## Helicobacter pylori nadA (Quinolinate synthase) [Q9ZJN1]

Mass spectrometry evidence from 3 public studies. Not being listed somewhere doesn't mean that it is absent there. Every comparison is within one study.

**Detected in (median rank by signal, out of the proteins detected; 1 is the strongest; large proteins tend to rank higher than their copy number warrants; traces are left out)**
- cultured cells	no. 680 of 1100 (3 studies, 560 to 1200)

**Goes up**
- trypsin shaving vs no trypsin, 20 min, unfixed cells — shaving supernatant of live Helicobacter pylori strain J99 cells — 2x (n=4)
- trypsin shaving vs no trypsin, 30 min, unfixed cells — shaving supernatant of live Helicobacter pylori strain J99 cells — 1.5x (n=4)